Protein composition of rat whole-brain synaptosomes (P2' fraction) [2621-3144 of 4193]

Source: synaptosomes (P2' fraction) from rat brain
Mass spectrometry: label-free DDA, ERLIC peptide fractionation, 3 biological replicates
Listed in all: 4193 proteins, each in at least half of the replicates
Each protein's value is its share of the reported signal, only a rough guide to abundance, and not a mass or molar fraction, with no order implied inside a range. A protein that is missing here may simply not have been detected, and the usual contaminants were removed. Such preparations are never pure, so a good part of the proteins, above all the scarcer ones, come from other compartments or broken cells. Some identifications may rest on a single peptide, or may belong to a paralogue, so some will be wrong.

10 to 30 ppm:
Protein Aatk (Aatk)
ATP-binding cassette, sub-family B (MDR/TAP), member 10 (Abcb10)
ATP-binding cassette sub-family D member 2 (Abcd2)
Monoacylglycerol lipase ABHD6 (Abhd6)
Short/branched chain specific acyl-CoA dehydrogenase, mitochondrial (Acadsb)
Arf-GAP with coiled-coil, ANK repeat and PH domain-containing protein 2 (Acap2)
Acyl-CoA-binding domain-containing protein 6 (Acbd6)
Carboxylic ester hydrolase (Ache)
Protein Acot11 (Acot11)
Acyl-coenzyme A thioesterase 8 (Acot8)
Acyl-coenzyme A oxidase (Acox1)
Acylphosphatase (Acyp1)
AarF domain containing kinase 1 (Predicted) (Adck1)
Adenylate cyclase type 2 (Adcy2)
Adenylate cyclase 6, isoform CRA_b (Adcy6)
Adenosine receptor A1 (Adora1)
AFG1-like ATPase (Afg1l)
Alkyldihydroxyacetonephosphate synthase, peroxisomal (Agps)
Adherens junction-associated protein 1 (Ajap1)
Protein Akap10 (Akap10)
A-kinase anchor protein 2 (Akap2)
RAC-alpha serine/threonine-protein kinase (Akt1)
AKT1 substrate 1 (Proline-rich) (Predicted), isoform CRA_d (Akt1s1)
Protein kinase B beta (Akt2)
RAC-gamma serine/threonine-protein kinase (Akt3)
Annexin (Anxa4)
Amyloid-beta A4 precursor protein-binding family A member 1 (Apba1)
Amyloid beta A4 precursor protein-binding family B member 1 (Apbb1)
Adenomatosis polyposis coli, isoform CRA_a (Apc)
Methylthioribulose-1-phosphate dehydratase (Apip)
Coatomer subunit delta (Arcn1)
ADP-ribosylation factor GTPase-activating protein 2 (Arfgap2)
ADP-ribosylation factor GTPase-activating protein 3 (Arfgap3)
Brefeldin A-inhibited guanine nucleotide-exchange protein 2 (Arfgef2)
Protein Arfgef3 (Arfgef3)
Protein Arhgap5 (Arhgap5)
Rho guanine nucleotide exchange factor 9 (Arhgef9)
AT rich interactive domain 3B (Bright like) (Predicted) (Arid3b)
Armc6 protein (Armc6)
Armadillo repeat-containing X-linked protein 3 (Armcx3)
Damage-control phosphatase ARMT1 (Armt1)
Acid ceramidase (Asah1)
Acid-sensing ion channel 1 (Asic1)
Protein Asmtl (Asmtl)
Protein Astn2 (Astn2)
Autophagy-related protein 9A (Atg9a)
ATP synthase mitochondrial F1 complex assembly factor 1 (Predicted), isoform CRA_a (Atpaf1)
Attractin (Atrn)
Protein Avl9 (Avl9)
UPF0729 protein C18orf32 homolog (B1WC88)
BRISC and BRCA1-A complex member 1 (Babam1)
Protein Bag2 (Bag2)
BAG family molecular chaperone regulator 5 (Bag5)
Branched-chain-amino-acid aminotransferase (Bcat2)
Protein Bcl2l1-ps1 (Bcl2l1-ps1)
Vesicle transport protein SEC20 (Bnip1)
2,3-bisphosphoglycerate mutase (Bpgm)
Protein Bpifa6 (Bpifa6)
Protein Braf (Braf)
Bri3 binding protein (Bri3bp)
Protein Cab39l (Cab39l)
Calcium-binding and coiled-coil domain-containing protein 1 (Calcoco1)
Calmodulin-lysine N-methyltransferase (Camkmt)
Guided entry of tail-anchored proteins factor CAMLG (Camlg)
Caspase 7 (Casp7)
3-oxoacyl-[acyl-carrier-protein] reductase (Cbr4)
Coiled-coil and C2 domain-containing protein 1A (Cc2d1a)
Protein Ccdc137 (Ccdc137)
Coiled-coil domain-containing protein 22 (Ccdc22)
Coiled-coil domain-containing protein 50 (Ccdc50)
Protein Ccdc6 (Ccdc6)
Protein Ccdc88c (Ccdc88c)
CD151 antigen (Cd151)
Protein Cd163 (Cd163)
CDC23 (Cell division cycle 23, yeast, homolog), isoform CRA_b (Cdc23)
Protein Cdh10 (Cdh10)
Cadherin-4 (Cdh4)
CUGBP Elav-like family member 2 (Celf2)
Protein Cep164 (Cep164)
Centrosomal protein 170 (Cep170)
Longevity assurance-like protein 1 (Cers1)
Protein Chchd7 (Chchd7)
Chga protein (Chga)
Secretogranin-1 (Chgb)
Protein Chmp1a (Chmp1a)
Protein Chmp2b (Chmp2b)
Charged multivesicular body protein 3 (Chmp3)
Calcineurin B homologous protein 1 (Chp1)
Muscarinic acetylcholine receptor (Chrm4)
H(+)/Cl(-) exchange transporter 4 (Clcn4)
Chloride channel protein (Clcn6)
Protein Clmn (Clmn)
ATP-dependent clpX-like chaperone, mitochondrial (Clpx)
Calsyntenin-1 (Clstn1)
Clustered mitochondria protein homolog (Cluh)
Clavesin-2 (Clvs2)
CCHC-type zinc finger nucleic acid binding protein (Cnbp)
Metal transporter CNNM2 (Cnnm2)
Protein Cnot1 (Cnot1)
Canopy 2 homolog (Zebrafish) (Cnpy2)
Protein Cntnap4 (Cntnap4)
Protein Coa6 (Coa6)
Protein Coa7 (Coa7)
Coatomer subunit alpha (Copa)
Coatomer subunit beta (Copb1)
COP9 (Constitutive photomorphogenic) homolog, subunit 7b (Arabidopsis thaliana) (Predicted), isoform CRA_b (Cops7b)
Ubiquinone biosynthesis O-methyltransferase, mitochondrial (Coq3)
Coronin (Coro2a)
Oxygen-dependent coproporphyrinogen-III oxidase, mitochondrial (Cpox)
Crk-like protein (Crkl)
Quinone oxidoreductase (Cryz)
Crystallin, zeta (Quinone reductase)-like 1 (Cryzl1)
Cysteine sulfinic acid decarboxylase (Csad)
Protein Csmd3 (Csmd3)
Casein kinase I isoform alpha (Csnk1a1)
Casein kinase I isoform gamma-3 (Csnk1g3)
Coxsackievirus and adenovirus receptor homolog (Cxadr)
Protein Cystm1 (Cystm1)
Cytohesin-3 (Cyth3)
CXXC motif containing zinc binding protein (Czib)
Dolichyl-diphosphooligosaccharide--protein glycosyltransferase subunit DAD1 (Dad1)
DDHD domain containing 2 (Ddhd2)
DEAD (Asp-Glu-Ala-Asp) box polypeptide 19a (Ddx19a)
Protein Ddx19a (Ddx19b)
Diacylglycerol kinase iota (Dgki)
7-dehydrocholesterol reductase (Dhcr7)
Dehydrogenase/reductase SDR family member 4 (Dhrs4)
Protein diaphanous homolog 1 (Diaph1)
Protein Dip2c (Dip2c)
Dystrophin (Dmd)
Protein Dmwd (Dmwd)
Protein Dnah8 (Dnah8)
DnaJ (Hsp40) homolog, subfamily B, member 1 (Predicted), isoform CRA_b (Dnajb1)
LOC689593 protein (Dnajb2)
DnaJ (Hsp40) homolog, subfamily B, member 4 (Dnajb4)
DnaJ (Hsp40) homolog, subfamily B, member 5 (Predicted) (Dnajb5)
DnaJ (Hsp40) homolog, subfamily C, member 30 (Dnajc30)
Dynein axonemal light chain 1 (Dnal1)
Protein Dock3 (Dock3)
Protein Dock4 (Dock4)
Deoxythymidylate kinase (Predicted), isoform CRA_b (Dtymk)
Protein Ehbp1 (Ehbp1)
Eukaryotic translation initiation factor 2, subunit 2 (Beta) (Eif2s2)
Eukaryotic translation initiation factor 2 subunit 3, Y-linked (Eif2s3y)
Eukaryotic translation initiation factor 3 subunit B (Eif3b)
Eukaryotic translation initiation factor 3 subunit J (Eif3j)
Protein Eif4g1 (Eif4g1)
Protein Elfn1 (Elfn1)
Protein Elmod2 (Elmod2)
Protein Emc1 (Emc1)
ER membrane protein complex subunit 2 (Emc2)
Protein Emc4 (Emc4)
Protein Emc7 (Emc7)
Ectonucleoside triphosphate diphosphohydrolase 2 (Entpd2)
Protein Epg5 (Epg5)
Ephrin type-B receptor 6 (Ephb6)
Epoxide hydrolase 1 (Ephx1)
Bifunctional epoxide hydrolase 2 (Ephx2)
Epidermal growth factor receptor kinase substrate 8 (Eps8)
ER lipid raft associated 1 (Erlin1)
Endoplasmic reticulum metallopeptidase 1 (Ermp1)
Exdl2 protein (Exd2)
Exocyst complex component 2 (Exoc2)
Exocyst complex component 7 (Exoc7)
40-kDa huntingtin-associated protein (F8a1)
Protein Fam114a2 (Fam114a2)
Protein Fam171a2 (Fam171a2)
FAST kinase domain-containing protein 2, mitochondrial (Fastkd2)
F-box only protein 6 (Fbxo6)
Protein Fdx1l (Fdx1l)
Peptidyl-prolyl cis-trans isomerase (Fkbp2)
Peptidyl-prolyl cis-trans isomerase (Fkbp3)
Protein Flad1 (Flad1)
Flightless I homolog (Drosophila) (Flii)
Protein Fmn2 (Fmn2)
Formin-like 1 (Predicted), isoform CRA_a (Fmnl1)
Protein Fmnl2 (Fmnl2)
Protein Fn3k (Fn3k)
Protein Fsd1l (Fsd1l)
Frataxin, mitochondrial (Fxn)
GTPase activating protein (SH3 domain) binding protein 2 (G3bp2)
Glucosidase, alpha, acid, isoform CRA_a (Gaa)
Gamma-aminobutyric acid (GABA-A) receptor, subunit alpha 6, isoform CRA_a (Gabra6)
Galactokinase 1 (Galk1)
Protein Gapvd1 (Gapvd1)
Phosphoribosylglycinamide formyltransferase, isoform CRA_a (Gart)
Protein Gatad2a (Gatad2a)
Glucosylceramidase (Gba)
Glycerophosphodiester phosphodiesterase 1 (Gde1)
FAD-linked sulfhydryl oxidase ALR (Gfer)
Ribosome-releasing factor 2, mitochondrial (Gfm2)
Glial cell line derived neurotrophic factor family receptor alpha 2 (Gfra2)
Golgi associated, gamma adaptin ear containing, ARF binding protein 1 (Gga1)
Golgi associated, gamma adaptin ear containing, ARF binding protein 3 (Predicted) (Gga3)
Gap junction protein (Gjc3)
Glutaredoxin-1 (Glrx)
GDP-mannose 4, 6-dehydratase (Gmds)
GMP reductase (Gmpr)
Dihydroxyacetone phosphate acyltransferase (Gnpat)
Golgin subfamily A member 7 (Golga7)
Prosaposin receptor GPR37 (Gpr37)
Grhpr protein (Grhpr)
Glutamate receptor ionotropic, delta-1 (Grid1)
Protein Grid2ip (Grid2ip)
Glutamate receptor ionotropic, kainate 3 (Grik3)
Glutathione synthetase (Gss)
Glutathione S-transferase theta-2 (Gstt2)
Protein Gstt3 (Gstt3)
Guanylate cyclase soluble subunit alpha-2 (Gucy1a2)
Glycogenin-1 (Gyg1)
H1.2 linker histone, cluster member (H1f2)
Protein Hdac6 (Hdac6)
Haloacid dehalogenase-like hydrolase domain containing 3 (Hdhd3)
Beta-hexosaminidase subunit beta (Hexb)
Protein Hmg1l1 (Hmg1l1)
Heterogeneous nuclear ribonucleoprotein D0 (Hnrnpd)
Heterogeneous nuclear ribonucleoprotein F (Hnrnpf)
E3 ubiquitin-protein ligase HUWE1 (Huwe1)
Islet cell autoantigen 1 (Ica1)
Protein Ict1 (Ict1)
Elongator complex protein 1 (Ikbkap)
Interphotoreceptor matrix proteoglycan 2 (Impg2)
Inositol-3-phosphate synthase 1 (Isyna1)
Protein Itgav (Itgav)
Integrin beta 1 (Fibronectin receptor beta) (Itgb1)
Protein Jarid2 (Jarid2)
Jupiter microtubule associated homolog 1 (Jpt1)
G protein-activated inward rectifier potassium channel 1 (Kcnj3)
Inward rectifier potassium channel 4 (Kcnj4)
Kelch domain-containing protein 8B (Klhdc8b)
Hepatitis B virus x interacting protein (Predicted), isoform CRA_a (Lamtor5)
Protein Lars2 (Lars2)
Lipoyl synthase, mitochondrial (Lias)
LIM domain-containing protein 2 (Limd2)
Protein ERGIC-53 (Lman1)
Protein Lmbrd2 (Lmbrd2)
Protein Lmo7 (Lmo7)
Protein Lmtk2 (Lmtk2)
Protein LOC100361025 (LOC100361025)
Tyrosine-protein kinase (LOC100909750)
Protein LOC100910779 (LOC100910779)
Protein LOC100912604 (LOC100912604)
Protein LOC100912917 (LOC100912917)
Protein LOC103694210 (LOC103694210)
Protein LOC103694869 (LOC103694869)
Protein Lpcat4 (Lpcat4)
Leucine rich repeat containing 4C (Predicted), isoform CRA_a (Lrrc4c)
Leucine-rich repeat transmembrane neuronal protein 3 (Lrrtm3)
Leucine-rich repeat transmembrane neuronal protein 4 (Lrrtm4)
Acyl-protein thioesterase 1 (Lypla1)
LYR motif-containing protein 1 (Lyrm1)
LYR motif-containing protein 9 (Lyrm9)
Leucine zipper putative tumor suppressor 3 (Lzts3)
Uncharacterized protein (M0R6W5)
Cation-dependent mannose-6-phosphate receptor (M6pr)
Mitogen-activated protein kinase kinase 6 (Map2k6)
Protein Map7d1 (Map7d1)
Mitogen-activated protein kinase (Mapk9)
Protein Mars (Mars)
S-adenosylmethionine synthase (Mat2a)
Methionine adenosyltransferase 2 subunit beta (Mat2b)
Mitochondrial antiviral-signaling protein (Mavs)
RCG56817, isoform CRA_a (Mboat7l1)
Mapk-regulated corepressor-interacting protein 1 (Mcrip1)
EGF-like-domain, multiple 5 (Predicted) (Megf9)
Methyltransferase like 7A (Mettl7a)
Protein Mib1 (Mib1)
Protein Mical3 (Mical3)
Malectin (Mlec)
ER membrane protein complex subunit 5 (Mmgt1)
Myosin phosphatase Rho-interacting protein (Mprip)
Protein Mpv17 (Mpv17)
Methylthioribose-1-phosphate isomerase (Mri1)
Large ribosomal subunit protein bL17m (Mrpl17)
Mitochondrial ribosomal protein L18 (Mrpl18)
Large ribosomal subunit protein uL2m (Mrpl2)
Mitochondrial ribosomal protein L20 (Mrpl20)
Protein Mrpl33 (Mrpl33)
Mitochondrial ribosomal protein L4 (Predicted), isoform CRA_b (Mrpl4)
Mitochondrial ribosomal protein L44 (Mrpl44)
Mitochondrial ribosomal protein L50 (Predicted) (Mrpl50)
Mitochondrial ribosomal protein L53 (Mrpl53)
Large ribosomal subunit protein bL9m (Mrpl9)
Mitochondrial ribosomal protein S12 (Predicted) (Mrps12)
Mitochondrial ribosomal protein S14 (Mrps14)
Small ribosomal subunit protein uS15m (Mrps15)
Protein Mrps16 (Mrps16)
Protein Mrps2 (Mrps2)
Ribosome-recycling factor, mitochondrial (Mrrf)
Metallothionein-3 (Mt3)
Myotubularin related protein 2 (Predicted), isoform CRA_b (Mtmr2)
Myotubularin related protein 9 (Mtmr9)
Serine/threonine-protein kinase mTOR (Mtor)
Protein Mvb12b (Mvb12b)
MYG1 exonuclease (Myg1)
Myosin-7 (Myh7)
NMDA receptor-regulated gene 1 (Predicted), isoform CRA_b (Naa15)
Nicotinamide phosphoribosyltransferase (Nampt)
Nucleosome assembly protein 1-like 5 (Nap1l5)
Nicastrin (Ncstn)
Protein NDRG1 (Ndrg1)
Neogenin (Neo1)
Nitrilase 1, isoform CRA_a (Nit1)
NmrA-like family domain-containing protein 1 (Nmral1)
Nucleolar protein 3 (Nol3)
Nucleophosmin (Npm1)
NMDA receptor synaptonuclear-signaling and neuronal migration factor (Nsmf)
5'-nucleotidase (Nt5c3a)
7-methylguanosine phosphate-specific 5'-nucleotidase (Nt5c3b)
High affinity nerve growth factor receptor (Ntrk1)
Cytosolic Fe-S cluster assembly factor NUBP1 (Nubp1)
Protein Nudt10 (Nudt10)
Bis(5'-nucleosyl)-tetraphosphatase [asymmetrical] (Nudt2)
Olfactory receptor (Olr395)
Oxysterol-binding protein (Osbpl8)
Oxidative-stress responsive 1 (Predicted) (Oxsr1)
Putative monooxygenase p33MONOX (P33monox)
Peptidylglycine alpha-amidating monooxygenase (Pam)
Protein Pcbd2 (Pcbd2)
Protein Pcdh10 (Pcdh10)
Protein Pcdh9 (Pcdh9)
Neuroendocrine convertase 2 (Pcsk2)
Phosphodiesterase (Pde1a)
Phosphodiesterase (Pde4b)
Phosphodiesterase (Pde4d)
Phosphodiesterase 6D, cGMP-specific, rod, delta (Predicted), isoform CRA_a (Pde6d)
Protein disulfide-isomerase A4 (Pdia4)
PDZ and LIM domain protein 5 (Pdlim5)
PDZ and LIM domain protein 7 (Pdlim7)
Proenkephalin-A (Penk)
Peroxisomal biogenesis factor 11 beta (Pex11b)
Protein LOC100911356 (Pex19)
Phosphorylase b kinase regulatory subunit alpha, skeletal muscle isoform (Phka1)
Protein Phkb (Phkb)
Phosphohistidine phosphatase 1 (Predicted), isoform CRA_a (Phpt1)
PILR alpha-associated neural protein (Pianp)
PRKCA-binding protein (Pick1)
Type 2 phosphatidylinositol 4,5-bisphosphate 4-phosphatase (Pip4p2)
Protein Pitpnm2 (Pitpnm2)
Phospholipase A-2-activating protein (Plaa)
Putative phospholipase B-like 2 (Plbd2)
Phosphoinositide phospholipase C (Plcb3)
Phosphoinositide phospholipase C (Plcd1)
Phosphoinositide phospholipase C (Plcg1)
Protein phosphatase Mn(2+)-dependent 1K (Ppm1k)
Protein Prex1 (Prex1)
Protein arginine N-methyltransferase 5 (Prmt5)
Protein Prr36 (Prr36)
Exopolyphosphatase PRUNE1 (Prune1)
Proteasome (Prosome, macropain) 26S subunit, non-ATPase, 12 (Psmd12)
Proteasome (Prosome, macropain) 26S subunit, non-ATPase, 7 (Predicted) (Psmd7)
26S proteasome non-ATPase regulatory subunit 9 (Psmd9)
Proteasome (Prosome, macropain) activator subunit 1 (Psme1)
Proteasome inhibitor PI31 subunit (Psmf1)
Protein tyrosine phosphatase type IVA 1 (Ptp4a1)
Tyrosine-protein phosphatase non-receptor type (Ptpn4)
Protein Ptprg (Ptprg)
Receptor-type tyrosine-protein phosphatase-like N (Ptprn)
Protein Ptprt (Ptprt)
Peptidyl-tRNA hydrolase 2 (Ptrh2)
Protein Ptrhd1 (Ptrhd1)
UPF0598 protein C8orf82 homolog (Q642A4)
Protein quaking (Qk)
Protein Rab11fip5 (Rab11fip5)
Ras-related protein Rab-27B (Rab27b)
Ras-related protein Rab-9A (Rab9a)
Rab GTPase-binding effector protein 1 (Rabep1)
RAF proto-oncogene serine/threonine-protein kinase (Raf1)
Ral GTPase-activating protein subunit alpha-1 (Ralgapa1)
Ral GTPase-activating protein subunit beta (Ralgapb)
Protein Rap1gap2 (Rap1gap2)
Protein Raph1 (Raph1)
Ras GTPase-activating protein 1 (Rasa1)
Ras GTPase-activating protein 3 (Rasa3)
Protein Rasef (Rasef)
Serine hydrolase RBBP9 (Rbbp9)
Receptor expression-enhancing protein (Reep1)
RELT-like protein 2 (Rell2)
Protein Rfk (Rfk)
Protein RGD1305455 (RGD1305455)
Protein RGD1309995 (RGD1309995)
Protein RGD1311892 (RGD1311892)
Protein RGD1560917 (RGD1560917)
Regulator of G-protein signaling 8 (Rgs8)
Chaperone Ric-8A (Ric8a)
Rho family-interacting cell polarization regulator 1 (Ripor1)
Protein Rlbp1 (Rlbp1)
Regulator of microtubule dynamics protein 1 (Rmdn1)
Ribonuclease 4 (Rnase4)
Protein Rnf213 (Rnf213)
Protein Rnf214 (Rnf214)
Protein Robo2 (Robo2)
Large ribosomal subunit protein eL15 (Rpl15)
Large ribosomal subunit protein uL22 (Rpl17)
Large ribosomal subunit protein eL33 (Rpl35al5)
Large ribosomal subunit protein eL42 (Rpl36a)
40S ribosomal protein S24 (Rps24)
40S ribosomal protein S5 (Rps5)
Ribosomal protein S6 kinase (Rps6ka2)
Protein Rps6ka6 (Rps6ka6)
Protein Rptor (Rptor)
Protein Rsu1 (Rsu1)
Protein Rundc3a (Rundc3a)
RuvB-like 1 (Ruvbl1)
Sodium-coupled neutral amino acid transporter 2 (Sat2)
Protein Scd4 (Scd4)
Secretogranin III, isoform CRA_a (Scg3)
Retinoid-inducible serine carboxypeptidase (Scpep1)
Syntenin-1 (Sdcbp)
Succinate dehydrogenase assembly factor 2, mitochondrial (Sdhaf2)
Protein SEC13 homolog (Sec13)
Protein transport protein Sec61 subunit alpha isoform 1 (Sec61a1)
Protein Sema4a (Sema4a)
Protein Sipa1l3 (Sipa1l3)
Protein Skiv2l (Skiv2l)
Monocarboxylate transporter 1 (Slc16a1)
Sodium-dependent phosphate transporter 1 (Slc20a1)
Solute carrier family 23 member 2 (Slc23a2)
Mitochondrial thiamine pyrophosphate carrier (Slc25a19)
Protein Slc25a44 (Slc25a44)
Proton-coupled zinc antiporter SLC30A1 (Slc30a1)
Sodium-coupled neutral amino acid symporter 1 (Slc38a1)
Zinc transporter SLC39A7 (Slc39a7)
CDW92 antigen, isoform CRA_a (Slc44a1)
Sodium-dependent serotonin transporter (Slc6a4)
Sodium/calcium exchanger 3 (Slc8a3)
Sarcolemmal membrane-associated protein (Slmap)
SNAP-29 protein (Snap29)
Protein Snta1 (Snta1)
Protein Sntb1 (Sntb1)
Sorting nexin-17 (Snx17)
Protein Snx7 (Snx7)
Sortilin (Sort1)
Protein Spag9 (Spag9)
Protein Spata2L (Spata2L)
Protein Spcs2 (Spcs2)
Signal peptidase complex subunit 3 (Spcs3)
SPRY domain-containing protein 7 (Spryd7)
Protein Sqrdl (Sqrdl)
Translocon-associated protein subunit delta (Ssr4)
Somatostatin (Sst)
STAM-binding protein (Stambp)
Serine/threonine-protein kinase STK11 (Stk11)
Protein Stk25 (Stk25)
STE20-related kinase adapter protein alpha (Strada)
Spermatid perinuclear RNA-binding protein (Strbp)
Synaptotagmin-17 (Syt17)
General receptor for phosphoinositides 1-associated scaffold protein (Tamalin)
Protein Tbc1d17 (Tbc1d17)
Protein Tbcd (Tbcd)
Tubulin-specific chaperone cofactor E-like protein (Tbcel)
Protein Tcp11l1 (Tcp11l1)
Protein Tenm3 (Tenm3)
Protein Tesc (Tesc)
Thiamine-triphosphatase (Thtpa)
Transmembrane 9 superfamily member (Tm9sf4)
Protein Tmcc1 (Tmcc1)
Transmembrane emp24 domain-containing protein 2 (Tmed2)
Protein Tmem143 (Tmem143)
Transmembrane protein 186 (Tmem186)
Protein Tmem263 (Tmem263)
Transmembrane protein 33 (Tmem33)
Novel acetylcholine receptor chaperone (Tmem35a)
Protein Tmem47 (Tmem47)
Protein Tmem63b (Tmem63b)
Protein Tmem70 (Tmem70)
Protein Tmem9b (Tmem9b)
Protein Tnpo3 (Tnpo3)
Trophoblast glycoprotein (Tpbg)
Protein Trappc10 (Trappc10)
Trafficking protein particle complex subunit 2-like protein (Trappc2l)
Protein Trappc5 (Trappc5)
Protein Trappc8 (Trappc8)
Protein Trappc9 (Trappc9)
tRNA methyltransferase 10 homolog C (Trmt10c)
Protein Trmt112 (Trmt112)
Mitochondrial tRNA-specific 2-thiouridylase 1 (Trmu)
Protein LOC102549471 (Trpc2)
Protein Tsc22d2 (Tsc22d2)
Protein Tsn (Tsn)
Protein Tsr2 (Tsr2)
Tetratricopeptide repeat protein 19, mitochondrial (Ttc19)
Tetratricopeptide repeat protein 9C (Ttc9c)
Protein Ttpal (Ttpal)
NEDD8-activating enzyme E1 catalytic subunit (Uba3)
E3 ubiquitin-protein ligase UBR4 (Ubr4)
Protein Ubtd2 (Ubtd2)
UBX domain-containing protein 4 (Ubxn4)
Protein Uchl5 (Uchl5)
Ubiquitin-fold modifier 1 (Ufm1)
General vesicular transport factor p115 (Uso1)
Protein Usp12 (Usp12)
Ubiquitin carboxyl-terminal hydrolase 46 (Usp46)
Valine--tRNA ligase, mitochondrial (Vars2)
Prefoldin subunit 3 (Vbp1)
Vascular cell adhesion protein 1 (Vcam1)
RCG20801, isoform CRA_c (Vipas39)
Protein Vps11 (Vps11)
Protein Vps13a (Vps13a)
Protein Vps18 (Vps18)
Vacuolar protein sorting 28 (Yeast) (Predicted), isoform CRA_c (Vps28)
Protein Vps41 (Vps41)
Syndetin (Vps50)
Neural Wiskott-Aldrich syndrome protein (Wasl)
Protein Wdr20 (Wdr20)
Protein Wdr41 (Wdr41)
Methylosome protein WDR77 (Wdr77)
Protein Wipf2 (Wipf2)
Protein YIPF5 (Yipf5)
Protein Zfhx3 (Zfhx3)

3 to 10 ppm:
1-acyl-sn-glycerol-3-phosphate acyltransferase delta (Agpat4)	annotated in: endoplasmic reticulum
Carboxypeptidase D (Cpd)
Dynactin 6 (Predicted), isoform CRA_b (Dctn6)
Guided entry of tail-anchored proteins factor 1 (Get1)	annotated in: endoplasmic reticulum
(3R)-3-hydroxyacyl-CoA dehydrogenase (Hsd17b8)	annotated in: mitochondrion
Volume-regulated anion channel subunit LRRC8D (Lrrc8d)	annotated in: cell membrane and endoplasmic reticulum
Leucine zipper putative tumor suppressor 1 (Lzts1)	annotated in: cytoplasm and cell membrane
Large ribosomal subunit protein uL16m (Mrpl16)	annotated in: mitochondrion
Large ribosomal subunit protein mL40 (Mrpl40)	annotated in: mitochondrion
28S ribosomal protein S10, mitochondrial (Mrps10)
Peptide chain release factor 1-like, mitochondrial (Mtrf1l)	annotated in: mitochondrion
Noelin-3 (Olfm3)	annotated in: secreted and synapse
Oxysterol-binding protein (Osbpl6)
All-trans-13,14-dihydroretinol saturase, isoform CRA_b (Retsat)